Carbamoyl dehydratase HypE (hypE) in Cupriavidus necator [P31905]

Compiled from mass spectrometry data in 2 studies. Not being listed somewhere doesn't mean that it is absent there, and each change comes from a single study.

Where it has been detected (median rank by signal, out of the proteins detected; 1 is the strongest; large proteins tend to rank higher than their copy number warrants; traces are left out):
cultured cells	no. 460 of 3100 (2 studies, 180 to 740)

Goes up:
5% CO2 vs 0.05% CO2, in Cupriavidus necator H16 strain 2071 autotrophic cultures: 2.7x (n=3)

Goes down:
dilution rate 0.25 per h vs 0.05 per h, both fructose-limited, in Cupriavidus necator H16 cells from substrate-limited chemostats: 2.1x (n=4)